Kryptolebias marmoratus XP_017267532.1 T-complex protein 1 subunit alpha

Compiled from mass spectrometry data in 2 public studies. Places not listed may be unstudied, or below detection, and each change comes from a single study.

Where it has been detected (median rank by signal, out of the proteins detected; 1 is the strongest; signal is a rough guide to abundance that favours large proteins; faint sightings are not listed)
• forebrain [#560 of 1200 (1 study)]
• brain [#540 of 810 (1 study)]
• liver [#560 of 800 (1 study)]